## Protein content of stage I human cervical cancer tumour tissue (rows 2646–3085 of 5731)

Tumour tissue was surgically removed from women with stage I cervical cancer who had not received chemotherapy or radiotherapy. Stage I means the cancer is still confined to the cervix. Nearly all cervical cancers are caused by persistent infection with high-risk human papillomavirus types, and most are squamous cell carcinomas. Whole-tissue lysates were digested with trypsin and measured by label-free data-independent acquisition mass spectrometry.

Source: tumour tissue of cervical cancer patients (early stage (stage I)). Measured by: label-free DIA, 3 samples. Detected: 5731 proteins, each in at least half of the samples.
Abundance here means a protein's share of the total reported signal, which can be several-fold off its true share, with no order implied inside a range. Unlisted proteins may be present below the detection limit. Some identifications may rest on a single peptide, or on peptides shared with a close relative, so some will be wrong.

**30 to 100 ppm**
ABCB10, ATP-binding cassette sub-family B member 10, mitochondrial [Q9NRK6]
ACBD5, Acyl-CoA-binding domain-containing protein 5 [Q5T8D3]
ACE, Angiotensin-converting enzyme [P12821]
ACOT9, Acyl-coenzyme A thioesterase 9, mitochondrial [Q9Y305]
ACOX1, Peroxisomal acyl-coenzyme A oxidase 1 [Q15067]
ACP2, Lysosomal acid phosphatase [P11117]
ADISSP, Adipose-secreted signaling protein [Q9GZN8]
ADO, 2-aminoethanethiol dioxygenase [Q96SZ5]
AFG2B, ATPase family gene 2 protein homolog B [Q9BVQ7]
AGFG1, Arf-GAP domain and FG repeat-containing protein 1 [P52594]
AGTRAP, Type-1 angiotensin II receptor-associated protein [Q6RW13]
AKAP9, A-kinase anchor protein 9 [Q99996]
ALDH18A1, Delta-1-pyrroline-5-carboxylate synthase [P54886]
ALDH1B1, Aldehyde dehydrogenase X, mitochondrial [P30837]
ALDH5A1, Succinate-semialdehyde dehydrogenase, mitochondrial [P51649]
AP1S1, AP-1 complex subunit sigma-1A [P61966]
APOBEC3G, DNA dC->dU-editing enzyme APOBEC-3G [Q9HC16]
ARFGAP3, ADP-ribosylation factor GTPase-activating protein 3 [Q9NP61]
ARHGAP4, Rho GTPase-activating protein 4 [P98171]
ARIH1, E3 ubiquitin-protein ligase ARIH1 [Q9Y4X5]
ARL6IP4, ADP-ribosylation factor-like protein 6-interacting protein 4 [Q66PJ3]
ARPP19, cAMP-regulated phosphoprotein 19 [P56211]
ATAD2, ATPase family AAA domain-containing protein 2 [Q6PL18]
BAZ1B, Tyrosine-protein kinase BAZ1B [Q9UIG0]
BCLAF1, Bcl-2-associated transcription factor 1 [Q9NYF8]
C8A, Complement component C8 alpha chain [P07357]
CASP1, Caspase-1 [P29466]
CCDC134, Coiled-coil domain-containing protein 134 [Q9H6E4]
CCDC47, PAT complex subunit CCDC47 [Q96A33]
CCDC86, Coiled-coil domain-containing protein 86 [Q9H6F5]
CDC42BPB, Serine/threonine-protein kinase MRCK beta [Q9Y5S2]
CDKN2AIP, CDKN2A-interacting protein [Q9NXV6]
CEPT1, Choline/ethanolaminephosphotransferase 1 [Q9Y6K0]
CFDP1, Craniofacial development protein 1 [Q9UEE9]
CFL2, Cofilin-2 [Q9Y281]
CHERP, Calcium homeostasis endoplasmic reticulum protein [Q8IWX8]
CHP1, Calcineurin B homologous protein 1 [Q99653]
CIAO2A, Cytosolic iron-sulfur assembly component 2A [Q9H5X1]
CIAPIN1, Anamorsin [Q6FI81]
CLASP1, CLIP-associating protein 1 [Q7Z460]
CLDN7, Claudin-7 [O95471]
CLEC2B, C-type lectin domain family 2 member B [Q92478]
CLGN, Calmegin [O14967]
CLPTM1, Putative lipid scramblase CLPTM1 [O96005]
CNOT9, CCR4-NOT transcription complex subunit 9 [Q92600]
CNPY3, Protein canopy homolog 3 [Q9BT09]
CNPY4, Protein canopy homolog 4 [Q8N129]
COPG2, Coatomer subunit gamma-2 [Q9UBF2]
COPS5, COP9 signalosome complex subunit 5 [Q92905]
COPS7A, COP9 signalosome complex subunit 7a [Q9UBW8]
CPSF1, Cleavage and polyadenylation specificity factor subunit 1 [Q10570]
CRAT, Carnitine O-acetyltransferase [P43155]
CSNK2A2, Casein kinase II subunit alpha' [P19784]
CTNNBL1, Beta-catenin-like protein 1 [Q8WYA6]
CUL3, Cullin-3 [Q13618]
CUL7, Cullin-7 [Q14999]
CYBB, NADPH oxidase 2 [P04839]
DDX23, Probable ATP-dependent RNA helicase DDX23 [Q9BUQ8]
DDX60, Probable ATP-dependent RNA helicase DDX60 [Q8IY21]
DHX16, Pre-mRNA-splicing factor ATP-dependent RNA helicase DHX16 [O60231]
DIP2B, Disco-interacting protein 2 homolog B [Q9P265]
DLG4, Disks large homolog 4 [P78352]
DOCK7, Dedicator of cytokinesis protein 7 [Q96N67]
DPF2, Zinc finger protein ubi-d4 [Q92785]
DPYD, Dihydropyrimidine dehydrogenase [NADP(+)] [Q12882]
DTYMK, Thymidylate kinase [P23919]
EDC4, Enhancer of mRNA-decapping protein 4 [Q6P2E9]
EGFR, Epidermal growth factor receptor [P00533]
EHD3, EH domain-containing protein 3 [Q9NZN3]
EMC10, ER membrane protein complex subunit 10 [Q5UCC4]
ENDOD1, Endonuclease domain-containing 1 protein [O94919]
ENSG00000100577 [ENST00000216465]
ENSG00000127603 [ENST00000564288]
ENSG00000127663 [ENST00000159111]
ENSG00000134987 [ENST00000506538]
ENSG00000136813 [ENST00000259335]
ENSG00000156261 [ENST00000431234]
ENSG00000164687 [ENST00000396359]
ENSG00000187479 [ENST00000339446]
ENSG00000196352 [ENST00000367063]
ENSG00000196586 [ENST00000369975]
ENSG00000197694 [ENST00000630804]
ENSG00000198843 [ENST00000477889]
ENSG00000243264 [ENST00000612356]
ENSG00000260342 [ENST00000567078]
EPS15, Epidermal growth factor receptor substrate 15 [P42566]
EPX, Eosinophil peroxidase [P11678]
FAM98A, Protein FAM98A [Q8NCA5]
FECH, Ferrochelatase, mitochondrial [P22830]
FERRY3, Ferry endosomal RAB5 effector complex subunit 3 [Q9NQ89]
FGFBP1, Fibroblast growth factor-binding protein 1 [Q14512]
FHL3, Four and a half LIM domains protein 3 [Q13643]
FKBP7, Peptidyl-prolyl cis-trans isomerase FKBP7 [Q9Y680]
FMNL1, Formin-like protein 1 [O95466]
FNBP1, Formin-binding protein 1 [Q96RU3]
FTH1, Ferritin heavy chain [P02794]
FTL, Ferritin light chain [P02792]
FYTTD1, UAP56-interacting factor [Q96QD9]
GABARAP, Gamma-aminobutyric acid receptor-associated protein [O95166]
GALNT4, Polypeptide N-acetylgalactosaminyltransferase 4 [Q8N4A0]
GBF1, Golgi-specific brefeldin A-resistance guanine nucleotide exchange factor 1 [Q92538]
GBP4, Guanylate-binding protein 4 [Q96PP9]
GBP7, Guanylate-binding protein 7 [Q8N8V2]
GCLM, Glutamate--cysteine ligase regulatory subunit [P48507]
GGT5, Glutathione hydrolase 5 proenzyme [P36269]
GINS1, DNA replication complex GINS protein PSF1 [Q14691]
GLA, Alpha-galactosidase A [P06280]
GMPR2, GMP reductase 2 [Q9P2T1]
GNB4, Guanine nucleotide-binding protein subunit beta-4 [Q9HAV0]
GNG10, Guanine nucleotide-binding protein G(I)/G(S)/G(O) subunit gamma-10 [P50151]
GNPAT, Dihydroxyacetone phosphate acyltransferase [O15228]
GOLT1B, Vesicle transport protein GOT1B [Q9Y3E0]
GPKOW, G-patch domain and KOW motifs-containing protein [Q92917]
GPX7, Glutathione peroxidase 7 [Q96SL4]
HBG1, Hemoglobin subunit gamma-1 [P69891]
HBG2, Hemoglobin subunit gamma-2 [P69892]
HCCS, Holocytochrome c-type synthase [P53701]
HDHD3, Haloacid dehalogenase-like hydrolase domain-containing protein 3 [Q9BSH5]
HERC1, Probable E3 ubiquitin-protein ligase HERC1 [Q15751]
HEXIM1, Protein HEXIM1 [O94992]
HK2, Hexokinase-2 [P52789]
HMCES, Abasic site processing protein HMCES [Q96FZ2]
HMOX2, Heme oxygenase 2 [P30519]
HNRNPCL1/HNRNPCL4/HNRNPCL3, Heterogeneous nuclear ribonucleoprotein C-like 1 [O60812]
HNRNPLL, Heterogeneous nuclear ribonucleoprotein L-like [Q8WVV9]
IFIT1, Antiviral innate immune response effector IFIT1 [P09914]
IGHV1-3, Immunoglobulin heavy variable 1-3 [A0A0C4DH29]
IGHV2-70D, Immunoglobulin heavy variable 2-70D [A0A0C4DH43]
IGHV3-64D, Immunoglobulin heavy variable 3-64D [A0A0J9YX35]
IGKV1-6, Immunoglobulin kappa variable 1-6 [A0A0C4DH72]
IGKV1-9/IGKV1-8/IGKV1-27, Immunoglobulin kappa variable 1-9 [A0A0C4DH69]
IGLV1-40, Immunoglobulin lambda variable 1-40 [P01703]
IGLV3-27, Immunoglobulin lambda variable 3-27 [P01718]
IL16, Pro-interleukin-16 [Q14005]
IMPA2, Inositol monophosphatase 2 [O14732]
INPPL1, Phosphatidylinositol 3,4,5-trisphosphate 5-phosphatase 2 [O15357]
ISG20, Interferon-stimulated gene 20 kDa protein [Q96AZ6]
KIAA1217, Sickle tail protein homolog [Q5T5P2]
LACTB2, Endoribonuclease LACTB2 [Q53H82]
LIMD2, LIM domain-containing protein 2 [Q9BT23]
LSS, Lanosterol synthase [P48449]
LZIC, Protein LZIC [Q8WZA0]
MBD2, Methyl-CpG-binding domain protein 2 [Q9UBB5]
MBOAT7, Membrane-bound acylglycerophosphatidylinositol O-acyltransferase MBOAT7 [Q96N66]
MCAM, Cell surface glycoprotein MUC18 [P43121]
MCCC1, Methylcrotonoyl-CoA carboxylase subunit alpha, mitochondrial [Q96RQ3]
MGMT, Methylated-DNA--protein-cysteine methyltransferase [P16455]
MIA3, Transport and Golgi organization protein 1 homolog [Q5JRA6]
MMP14, Matrix metalloproteinase-14 [P50281]
MMP9, Matrix metalloproteinase-9 [P14780]
MMUT, Methylmalonyl-CoA mutase, mitochondrial [P22033]
MOB4, MOB-like protein phocein [Q9Y3A3]
MRC2, C-type mannose receptor 2 [Q9UBG0]
MRPL58, Large ribosomal subunit protein mL62 [Q14197]
MRPS25, Small ribosomal subunit protein mS25 [P82663]
MSI2, RNA-binding protein Musashi homolog 2 [Q96DH6]
MSRA, Mitochondrial peptide methionine sulfoxide reductase [Q9UJ68]
MT1E, Metallothionein-1E [P04732]
MUC16, Mucin-16 [Q8WXI7]
MUC4, Mucin-4 [Q99102]
MVD, Diphosphomevalonate decarboxylase [P53602]
MYG1, MYG1 exonuclease [Q9HB07]
MYO18A, Unconventional myosin-XVIIIa [Q92614]
MYO1E, Unconventional myosin-Ie [Q12965]
MYO1F, Unconventional myosin-If [O00160]
NCK1, SH2/SH3 adapter protein NCK1 [P16333]
NDRG3, Protein NDRG3 [Q9UGV2]
NECTIN2, Nectin-2 [Q92692]
NFKBIE, NF-kappa-B inhibitor epsilon [O00221]
NHLRC2, NHL repeat-containing protein 2 [Q8NBF2]
NUDCD2, NudC domain-containing protein 2 [Q8WVJ2]
NUDT2, Bis(5'-nucleosyl)-tetraphosphatase [asymmetrical] [P50583]
NUDT4, Diphosphoinositol polyphosphate phosphohydrolase 2 [Q9NZJ9]
NUDT4B/NUDT4, Diphosphoinositol polyphosphate phosphohydrolase NUDT4B [A0A024RBG1]
NUP133, Nuclear pore complex protein Nup133 [Q8WUM0]
NUP214, Nuclear pore complex protein Nup214 [P35658]
NUP35, Nucleoporin NUP35 [Q8NFH5]
OCIAD1, OCIA domain-containing protein 1 [Q9NX40]
OSGEP, tRNA N6-adenosine threonylcarbamoyltransferase [Q9NPF4]
PABPC4, Polyadenylate-binding protein 4 [Q13310]
PACSIN3, Protein kinase C and casein kinase substrate in neurons protein 3 [Q9UKS6]
PAF1, RNA polymerase II-associated factor 1 homolog [Q8N7H5]
PALM, Paralemmin-1 [O75781]
PAPSS2, Bifunctional 3'-phosphoadenosine 5'-phosphosulfate synthase 2 [O95340]
PARP14, Protein mono-ADP-ribosyltransferase PARP14 [Q460N5]
PATL1, Protein PAT1 homolog 1 [Q86TB9]
PCCA, Propionyl-CoA carboxylase alpha chain, mitochondrial [P05165]
PCCB, Propionyl-CoA carboxylase beta chain, mitochondrial [P05166]
PDE12, 2',5'-phosphodiesterase 12 [Q6L8Q7]
PDIA5, Protein disulfide-isomerase A5 [Q14554]
PIN4, Peptidyl-prolyl cis-trans isomerase NIMA-interacting 4 [Q9Y237]
PITRM1, Presequence protease, mitochondrial [Q5JRX3]
PLBD1, Phospholipase B-like 1 [Q6P4A8]
PLCH1, 1-phosphatidylinositol 4,5-bisphosphate phosphodiesterase eta-1 [Q4KWH8]
PLEK, Pleckstrin [P08567]
PLEKHF1, Pleckstrin homology domain-containing family F member 1 [Q96S99]
PLEKHO2, Pleckstrin homology domain-containing family O member 2 [Q8TD55]
PLOD3, Multifunctional procollagen lysine hydroxylase and glycosyltransferase LH3 [O60568]
PLS1, Plastin-1 [Q14651]
PLXDC2, Plexin domain-containing protein 2 [Q6UX71]
POLDIP3, Polymerase delta-interacting protein 3 [Q9BY77]
POLR2H, DNA-directed RNA polymerases I, II, and III subunit RPABC3 [P52434]
POLR2L, DNA-directed RNA polymerases I, II, and III subunit RPABC5 [P62875]
PPAT, Amidophosphoribosyltransferase [Q06203]
PPM1A, Protein phosphatase 1A [P35813]
PPP1CC, Serine/threonine-protein phosphatase PP1-gamma catalytic subunit [P36873]
PPP1R13L, RelA-associated inhibitor [Q8WUF5]
PPP1R18, Phostensin [Q6NYC8]
PPP2CB, Serine/threonine-protein phosphatase 2A catalytic subunit beta isoform [P62714]
PRCP, Lysosomal Pro-X carboxypeptidase [P42785]
PRG3, Proteoglycan 3 [Q9Y2Y8]
PRKCD, Protein kinase C delta type [Q05655]
PRP4K, Serine/threonine-protein kinase PRP4 homolog [Q13523]
PRPF4, U4/U6 small nuclear ribonucleoprotein Prp4 [O43172]
PRXL2B, Prostamide/prostaglandin F synthase [Q8TBF2]
PSMG1, Proteasome assembly chaperone 1 [O95456]
PSPH, Phosphoserine phosphatase [P78330]
PTPN11, Tyrosine-protein phosphatase non-receptor type 11 [Q06124]
PUM1, Pumilio homolog 1 [Q14671]
RAB27A, Ras-related protein Rab-27A [P51159]
RBFOX2, RNA binding protein fox-1 homolog 2 [O43251]
RBM4B, RNA-binding protein 4B [Q9BQ04]
RBP4, Retinol-binding protein 4 [P02753]
RGN, Regucalcin [Q15493]
RMDN3, Regulator of microtubule dynamics protein 3 [Q96TC7]
RNF126, E3 ubiquitin-protein ligase RNF126 [Q9BV68]
RNF144A, E3 ubiquitin-protein ligase RNF144A [P50876]
RPS6KB1, Ribosomal protein S6 kinase beta-1 [P23443]
RRAGA, Ras-related GTP-binding protein A [Q7L523]
RSF1, Remodeling and spacing factor 1 [Q96T23]
RSL1D1, Ribosomal L1 domain-containing protein 1 [O76021]
RTCA, RNA 3'-terminal phosphate cyclase [O00442]
SART1, U4/U6.U5 tri-snRNP-associated protein 1 [O43290]
SCOC, Short coiled-coil protein [Q9UIL1]
SEMA4B, Semaphorin-4B [Q9NPR2]
SERPINA7, Thyroxine-binding globulin [P05543]
SHMT1, Serine hydroxymethyltransferase, cytosolic [P34896]
SLC30A7, Zinc transporter 7 [Q8NEW0]
SLC7A1, High affinity cationic amino acid transporter 1 [P30825]
SLK, STE20-like serine/threonine-protein kinase [Q9H2G2]
SLTM, SAFB-like transcription modulator [Q9NWH9]
SMARCA5, SWI/SNF-related matrix-associated actin-dependent regulator of chromatin subfamily A member 5 [O60264]
SNRNP40, U5 small nuclear ribonucleoprotein 40 kDa protein [Q96DI7]
SNW1, SNW domain-containing protein 1 [Q13573]
SPEN, Msx2-interacting protein [Q96T58]
SPTLC1, Serine palmitoyltransferase 1 [O15269]
STAG2, Cohesin subunit SA-2 [Q8N3U4]
STAM2, Signal transducing adapter molecule 2 [O75886]
STRN, Striatin [O43815]
STX17, Syntaxin-17 [P56962]
SYNPO, Synaptopodin [Q8N3V7]
SZRD1, SUZ RNA-binding domain-containing [Q7Z422]
TAOK1, Serine/threonine-protein kinase TAO1 [Q7L7X3]
TBC1D2, TBC1 domain family member 2A [Q9BYX2]
THBS2, Thrombospondin-2 [P35442]
THEM6, Protein THEM6 [Q8WUY1]
THYN1, Thymocyte nuclear protein 1 [Q9P016]
TIMM10B, Mitochondrial import inner membrane translocase subunit Tim10 B [Q9Y5J6]
TIMM44, Mitochondrial import inner membrane translocase subunit TIM44 [O43615]
TJP1, Tight junction protein 1 [Q07157]
TJP2, Tight junction protein 2 [Q9UDY2]
TK1, Thymidine kinase, cytosolic [P04183]
TKFC, Triokinase/FMN cyclase [Q3LXA3]
TMED1, Transmembrane emp24 domain-containing protein 1 [Q13445]
TMEM11, Transmembrane protein 11, mitochondrial [P17152]
TMEM201, Transmembrane protein 201 [Q5SNT2]
TMEM230, Transmembrane protein 230 [Q96A57]
TMEM263, Transmembrane protein 263 [Q8WUH6]
TP53I3, Quinone oxidoreductase PIG3 [Q53FA7]
TPP2, Tripeptidyl-peptidase 2 [P29144]
UBLCP1, Ubiquitin-like domain-containing CTD phosphatase 1 [Q8WVY7]
UBXN6, UBX domain-containing protein 6 [Q9BZV1]
UHRF2, E3 ubiquitin-protein ligase UHRF2 [Q96PU4]
UNC45A, Protein unc-45 homolog A [Q9H3U1]
USP39, Ubiquitin carboxyl-terminal hydrolase 39 [Q53GS9]
USP4, Ubiquitin carboxyl-terminal hydrolase 4 [Q13107]
VMP1, Vacuole membrane protein 1 [Q96GC9]
VPS13D, Intermembrane lipid transfer protein VPS13D [Q5THJ4]
VPS36, Vacuolar protein-sorting-associated protein 36 [Q86VN1]
VPS52, Vacuolar protein sorting-associated protein 52 homolog [Q8N1B4]
WDFY1, WD repeat and FYVE domain-containing protein 1 [Q8IWB7]
XRN1, 5'-3' exoribonuclease 1 [Q8IZH2]
YIF1B, Protein YIF1B [Q5BJH7]
YIPF3, Protein YIPF3 [Q9GZM5]
ZC3H15, Zinc finger CCCH domain-containing protein 15 [Q8WU90]
ZC3HAV1, Zinc finger CCCH-type antiviral protein 1 [Q7Z2W4]
ZFPL1, Zinc finger protein-like 1 [O95159]
ZNF346, Zinc finger protein 346 [Q9UL40]

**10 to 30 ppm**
ACAP2, Arf-GAP with coiled-coil, ANK repeat and PH domain-containing protein 2 [Q15057]
ADI1, Acireductone dioxygenase [Q9BV57]
ADSL, Adenylosuccinate lyase [P30566]
AGO2, Protein argonaute-2 [Q9UKV8]
AGPAT3, 1-acyl-sn-glycerol-3-phosphate acyltransferase gamma [Q9NRZ7]
AKAP13, A-kinase anchor protein 13 [Q12802]
ANK2, Ankyrin-2 [Q01484]
APOBEC3C, DNA dC->dU-editing enzyme APOBEC-3C [Q9NRW3]
ARGLU1, Arginine and glutamate-rich protein 1 [Q9NWB6]
ARHGAP17, Rho GTPase-activating protein 17 [Q68EM7]
ARMCX3, Armadillo repeat-containing X-linked protein 3 [Q9UH62]
ATP6V1C1, V-type proton ATPase subunit C 1 [P21283]
ATXN10, Ataxin-10 [Q9UBB4]
AZU1, Azurocidin [P20160]
BABAM2, BRISC and BRCA1-A complex member 2 [Q9NXR7]
BAG5, BAG family molecular chaperone regulator 5 [Q9UL15]
BCL2L13, Bcl-2-like protein 13 [Q9BXK5]
BLOC1S2, Biogenesis of lysosome-related organelles complex 1 subunit 2 [Q6QNY1]
CASP2, Caspase-2 [P42575]
CD276, CD276 antigen [Q5ZPR3]
CD5L, CD5 antigen-like [O43866]
CDK1, Cyclin-dependent kinase 1 [P06493]
CEP170, Centrosomal protein of 170 kDa [Q5SW79]
CGGBP1, CGG triplet repeat-binding protein 1 [Q9UFW8]
CIAO1, Probable cytosolic iron-sulfur protein assembly protein CIAO1 [O76071]
CLN5, Bis(monoacylglycero)phosphate synthase CLN5 [O75503]
CLN6, Ceroid-lipofuscinosis neuronal protein 6 [Q9NWW5]
CNRIP1, CB1 cannabinoid receptor-interacting protein 1 [Q96F85]
COIL, Coilin [P38432]
COMMD8, COMM domain-containing protein 8 [Q9NX08]
CRTAP, Cartilage-associated protein [O75718]
CRYL1, Lambda-crystallin homolog [Q9Y2S2]
CSTF3, Cleavage stimulation factor subunit 3 [Q12996]
CTDP1, RNA polymerase II subunit A C-terminal domain phosphatase [Q9Y5B0]
CYB5R2, NADH-cytochrome b5 reductase 2 [Q6BCY4]
DAP, Death-associated protein 1 [P51397]
DDI2, Protein DDI1 homolog 2 [Q5TDH0]
DDX41, Probable ATP-dependent RNA helicase DDX41 [Q9UJV9]
DDX42, ATP-dependent RNA helicase DDX42 [Q86XP3]
DDX50, ATP-dependent RNA helicase DDX50 [Q9BQ39]
DGLUCY, D-glutamate cyclase, mitochondrial [Q7Z3D6]
DHFR, Dihydrofolate reductase [P00374]
DNAJC11, DnaJ homolog subfamily C member 11 [Q9NVH1]
DYNLT3, Dynein light chain Tctex-type 3 [P51808]
EIF2B2, Translation initiation factor eIF2B subunit beta [P49770]
EIF4EBP2, Eukaryotic translation initiation factor 4E-binding protein 2 [Q13542]
ELMOD2, ELMO domain-containing protein 2 [Q8IZ81]
EMC2, ER membrane protein complex subunit 2 [Q15006]
ENSG00000088387 [ENST00000448493]
ENSG00000105854 [ENST00000633192]
ENSG00000285723 [ENST00000649912]
EVL, Ena/VASP-like protein [Q9UI08]
EXOC1, Exocyst complex component 1 [Q9NV70]
FAF1, FAS-associated factor 1 [Q9UNN5]
FKBP8, Peptidyl-prolyl cis-trans isomerase FKBP8 [Q14318]
FMR1, Fragile X messenger ribonucleoprotein 1 [Q06787]
G3BP2, Ras GTPase-activating protein-binding protein 2 [Q9UN86]
GALNT3, Polypeptide N-acetylgalactosaminyltransferase 3 [Q14435]
GAPVD1, GTPase-activating protein and VPS9 domain-containing protein 1 [Q14C86]
GATAD2B, Transcriptional repressor p66-beta [Q8WXI9]
GGA1, ADP-ribosylation factor-binding protein GGA1 [Q9UJY5]
GLYR1, Cytokine-like nuclear factor N-PAC [Q49A26]
GOLGA2, Golgin subfamily A member 2 [Q08379]
HDAC3, Histone deacetylase 3 [O15379]
HGSNAT, Heparan-alpha-glucosaminide N-acetyltransferase [Q68CP4]
HLA-DMA, HLA class II histocompatibility antigen, DM alpha chain [P28067]
HLA-E, HLA class I histocompatibility antigen, alpha chain E [P13747]
HLA-F, HLA class I histocompatibility antigen, alpha chain F [P30511]
HOOK3, Protein Hook homolog 3 [Q86VS8]
HSPA14, Heat shock 70 kDa protein 14 [Q0VDF9]
IGFBP7, Insulin-like growth factor-binding protein 7 [Q16270]
IGLV6-57, Immunoglobulin lambda variable 6-57 [P01721]
IMP3, U3 small nucleolar ribonucleoprotein protein IMP3 [Q9NV31]
IQSEC2, IQ motif and SEC7 domain-containing protein 2 [Q5JU85]
ISY1, Pre-mRNA-splicing factor ISY1 homolog [Q9ULR0]
ITGA11, Integrin alpha-11 [Q9UKX5]
KEAP1, Kelch-like ECH-associated protein 1 [Q14145]
LAGE3, EKC/KEOPS complex subunit LAGE3 [Q14657]
LPA, Apolipoprotein(a) [P08519]
LRRC8A, Volume-regulated anion channel subunit LRRC8A [Q8IWT6]
LTBP4, Latent-transforming growth factor beta-binding protein 4 [Q8N2S1]
MAP1LC3B/MAP1LC3B2, Microtubule-associated protein 1 light chain 3 beta [Q9GZQ8]
MAPK14, Mitogen-activated protein kinase 14 [Q16539]
MAX, Protein max [P61244]
MISP, Mitotic interactor and substrate of PLK1 [Q8IVT2]
MLLT1, Protein ENL [Q03111]
MRPL2, Large ribosomal subunit protein uL2m [Q5T653]
MRPL38, Large ribosomal subunit protein mL38 [Q96DV4]
MRPL4, Large ribosomal subunit protein uL4m [Q9BYD3]
MRPS17, Small ribosomal subunit protein uS17m [Q9Y2R5]
MRPS2, Small ribosomal subunit protein uS2m [Q9Y399]
MTREX, Exosome RNA helicase MTR4 [P42285]
NAA10, N-alpha-acetyltransferase 10 [P41227]
NAPG, Gamma-soluble NSF attachment protein [Q99747]
NCBP2, Nuclear cap-binding protein subunit 2 [P52298]
NCEH1, Neutral cholesterol ester hydrolase 1 [Q6PIU2]
NDUFA12, NADH dehydrogenase [ubiquinone] 1 alpha subcomplex subunit 12 [Q9UI09]
NOLC1, Nucleolar and coiled-body phosphoprotein 1 [Q14978]
NUDT16, U8 snoRNA-decapping enzyme [Q96DE0]
NUP85, Nuclear pore complex protein Nup85 [Q9BW27]
OTULIN, Ubiquitin thioesterase otulin [Q96BN8]
PARP4, Protein mono-ADP-ribosyltransferase PARP4 [Q9UKK3]
PCBD2, Pterin-4-alpha-carbinolamine dehydratase 2 [Q9H0N5]
PELP1, Proline-, glutamic acid- and leucine-rich protein 1 [Q8IZL8]
PEX14, Peroxisomal membrane protein PEX14 [O75381]
PIH1D1, PIH1 domain-containing protein 1 [Q9NWS0]
PLCG2, 1-phosphatidylinositol 4,5-bisphosphate phosphodiesterase gamma-2 [P16885]
PODXL, Podocalyxin [O00592]
POTEJ, POTE ankyrin domain family member J [P0CG39]
PPFIBP1, Liprin-beta-1 [Q86W92]
PPP5C, Serine/threonine-protein phosphatase 5 [P53041]
PROS1, Vitamin K-dependent protein S [P07225]
PRPF38A, Pre-mRNA-splicing factor 38A [Q8NAV1]
QNG1, Queuosine 5'-phosphate N-glycosylase/hydrolase [Q5T6V5]
QTRT1, Queuine tRNA-ribosyltransferase catalytic subunit 1 [Q9BXR0]
RAB34, Ras-related protein Rab-34 [Q9BZG1]
RAP1GDS1, Rap1 GTPase-GDP dissociation stimulator 1 [P52306]
REEP4, Receptor expression-enhancing protein 4 [Q9H6H4]
RNASE3, Eosinophil cationic protein [P12724]
ROCK2, Rho-associated protein kinase 2 [O75116]
RPIA, Ribose-5-phosphate isomerase [P49247]
RRM1, Ribonucleoside-diphosphate reductase large subunit [P23921]
SAMD4B, Protein Smaug homolog 2 [Q5PRF9]
SAP30L, Histone deacetylase complex subunit SAP30L [Q9HAJ7]
SDHD, Succinate dehydrogenase [ubiquinone] cytochrome b small subunit, mitochondrial [O14521]
SEC62, Translocation protein SEC62 [Q99442]
SEH1L, Nucleoporin SEH1 [Q96EE3]
SLC12A2, Solute carrier family 12 member 2 [P55011]
SMARCE1, SWI/SNF-related matrix-associated actin-dependent regulator of chromatin subfamily E member 1 [Q969G3]
SMCHD1, Structural maintenance of chromosomes flexible hinge domain-containing protein 1 [A6NHR9]
SNF8, Vacuolar-sorting protein SNF8 [Q96H20]
SP3, Transcription factor Sp3 [Q02447]
SRP19, Signal recognition particle 19 kDa protein [P09132]
STAU2, Double-stranded RNA-binding protein Staufen homolog 2 [Q9NUL3]
STEAP4, Metalloreductase STEAP4 [Q687X5]
THUMPD1, THUMP domain-containing protein 1 [Q9NXG2]
TM9SF2, Transmembrane 9 superfamily member 2 [Q99805]
TMEM65, Transmembrane protein 65 [Q6PI78]
TOMM6, Mitochondrial import receptor subunit TOM6 homolog [Q96B49]
TP53BP1, TP53-binding protein 1 [Q12888]
TP63, Tumor protein 63 [Q9H3D4]
TRIM21, E3 ubiquitin-protein ligase TRIM21 [P19474]
TRIM22, E3 ubiquitin-protein ligase TRIM22 [Q8IYM9]
TSG101, Tumor susceptibility gene 101 protein [Q99816]
TSPAN1, Tetraspanin-1 [O60635]
UTRN, Utrophin [P46939]
VWA1, von Willebrand factor A domain-containing protein 1 [Q6PCB0]
WASHC2A, WASH complex subunit 2A [Q641Q2]
WDR18, WD repeat-containing protein 18 [Q9BV38]
WNK1, Serine/threonine-protein kinase WNK1 [Q9H4A3]
ZCCHC8, Zinc finger CCHC domain-containing protein 8 [Q6NZY4]
ZW10, Centromere/kinetochore protein zw10 homolog [O43264]